== At5g10920 (Argininosuccinate lyase, chloroplastic) in Arabidopsis thaliana ==

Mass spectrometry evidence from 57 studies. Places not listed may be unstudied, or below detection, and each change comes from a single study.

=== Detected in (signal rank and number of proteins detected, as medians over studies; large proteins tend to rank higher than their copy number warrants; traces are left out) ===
  cell suspension culture  #360 of 4800 (1 study)
  cultured cells  #720 of 3500 (3 studies, 710 to 1100)
  whole plant  #1100 of 4600 (5 studies, 510 to 2200)
  embryo  #730 of 1900 (1 study)
  seedling (Arabidopsis thaliana with Actinacidiphila bryophytorum)  #830 of 2400 (1 study)
  seed  #1500 of 7800 (1 study)
  mature pollen  #1100 of 3700 (1 study)
  seedling (Arabidopsis thaliana with Actinacidiphila cocklensis)  #910 of 2400 (1 study)
  seedling  #1200 of 4200 (18 studies, middle half 1000 to 1300)
  leaf  #1100 of 2800 (11 studies, middle half 980 to 1200)
  root  #1600 of 5700 (6 studies, 750 to 2200)
  rosette  #1200 of 3100 (4 studies, 690 to 1900)
  shoot  #1500 of 4400 (5 studies, 950 to 2000)
  leaf epidermis  #1700 of 3700 (1 study)
  dry seed  #1600 of 2800 (1 study)

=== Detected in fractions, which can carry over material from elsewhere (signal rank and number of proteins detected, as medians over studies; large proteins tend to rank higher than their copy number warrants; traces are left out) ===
  leaf, ammonium sulfate fraction  #89 of 1300 (1 study)
  cell suspension culture, soluble fraction  #530 of 6000 (1 study)
  hypocotyl, cytosol  #450 of 2900 (1 study)
  cotyledon, soluble fraction  #500 of 1800 (1 study)
  seed, polysomes  #1100 of 6400 (1 study)
  seed, monosomes  #1600 of 6300 (1 study)

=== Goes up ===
  rosette leaves of hydroponically grown Arabidopsis thaliana Col-0 plants | iron deficiency vs control | 1.8× (n=4)
  rosette leaves of hydroponically grown Arabidopsis thaliana Col-0 plants | simultaneous copper and iron deficiency vs control | 1.9× (n=4)
  seeds of Arabidopsis thaliana accession Col-0 | imbibed (48 h) vs freshly harvested seeds, polysomal fraction | 5.3× (n=3)
  whole seedlings of Arabidopsis thaliana Col-0 grown 3 days in the dark | 24 h white light vs 0 h (etiolated) | 1.8× (n=3)
  whole seedlings of Arabidopsis thaliana Col-0 grown 3 days in the dark | 48 h white light vs 0 h (etiolated) | 2× (n=3)
  whole seedlings of Arabidopsis thaliana Col-0 grown 3 days in the dark | 72 h white light vs 0 h (etiolated) | 2.1× (n=3)
  whole seedlings of Arabidopsis thaliana Col-0 grown 3 days in the dark | 96 h white light vs 0 h (etiolated) | 2.3× (n=3)

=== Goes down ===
  seeds of Arabidopsis thaliana accession Cvi-0 | imbibed (48 h) vs after-ripened seeds, monosomal fraction | 2.9× (n=3)
  seeds of Arabidopsis thaliana accession Cvi-0 vs seeds of Arabidopsis thaliana accession Col-0 | Cvi-0 vs Col-0, imbibed seeds, monosomal fraction | 3.4× (n=3)
  seeds of Arabidopsis thaliana accession Cvi-0 vs seeds of Arabidopsis thaliana accession Col-0 | Cvi-0 vs Col-0, imbibed seeds, polysomal fraction | 2.5× (n=3)

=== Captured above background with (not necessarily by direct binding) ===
  streptavidin pull-downs of biotinylated proteins from leaves of Arabidopsis thaliana plants | Tic22-TurboID vs no TurboID, Col-0, high light | quantified only in Tic22-TID Col-0 HL (n=3)